At1g30730, Berberine bridge enzyme-like 11 in Arabidopsis thaliana

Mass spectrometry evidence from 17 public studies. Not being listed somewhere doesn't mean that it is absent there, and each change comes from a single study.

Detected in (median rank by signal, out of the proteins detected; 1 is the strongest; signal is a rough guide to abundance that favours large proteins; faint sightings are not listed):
* root: no. 1100 of 5700 (6 studies, 480 to 2700)
* whole plant: no. 1400 of 6500 (3 studies, 740 to 1900)
* leaf: no. 2400 of 4300 (1 study)
* seedling: no. 3300 of 5800 (4 studies, 2500 to 4300)

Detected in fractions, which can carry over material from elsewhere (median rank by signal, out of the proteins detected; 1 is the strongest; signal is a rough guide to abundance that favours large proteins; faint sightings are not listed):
* leaf apoplast, apoplastic fluid (Arabidopsis thaliana with Albugo candida): no. 550 of 2000 (1 study)

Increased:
* Albugo candida Nc2 infection (10 days) vs uninfected — apoplastic fluid from leaves of Arabidopsis thaliana — 6.3x (n=3)
* 10 mM KNO3 vs 1 mM KNO3, in Col-0 wild type — roots of 11-day-old Arabidopsis thaliana seedlings — 2.8x (n=4)
* 10 mM KNO3 vs 1 mM KNO3, in anac mutant — roots of 11-day-old Arabidopsis thaliana seedlings — 2.1x (n=3)
* 150 mM NaCl for 2 days vs untreated, in Col-0 — seedlings of Arabidopsis thaliana Col-0 — 1.9x (n=3)
* var1-1 mutant vs wild type, under cold stress at 12 °C — whole Arabidopsis thaliana plants — quantified only in var1 cold (n=3)

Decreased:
* proUBQ10::sfGFP-MfnG (OMY-producing) vs wild type — roots of 14-day-old Arabidopsis thaliana seedlings grown on MS Gelzan plates — 2x (n=3)
* nitrogen starvation vs control with nitrogen — Arabidopsis thaliana Col-0 plants — 1.8x (n=4)
* nitrogen starvation vs control with nitrogen, in atg5 knockout — Arabidopsis thaliana plants — quantified only in atg5 control (n=4)
* nitrogen starvation vs control with nitrogen, in atg7 knockout — Arabidopsis thaliana plants — 6.5x (n=4)
* nitrogen starvation vs control with nitrogen, in atg8 nine-gene mutant — Arabidopsis thaliana plants — quantified only in atg8 control (n=4)

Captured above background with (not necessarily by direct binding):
* AHA-labelled click enrichment vs no-AHA control — click-enriched newly synthesized proteins from Arabidopsis thaliana seedlings — 6.4x (n=4)
* histone H2B-TurboID pull-down vs nuclear TurboID-YFP control — biotin-labelled streptavidin pull-downs from transgenic Arabidopsis thaliana seedlings expressing nuclear TurboID-YFP — 4.2x (n=3)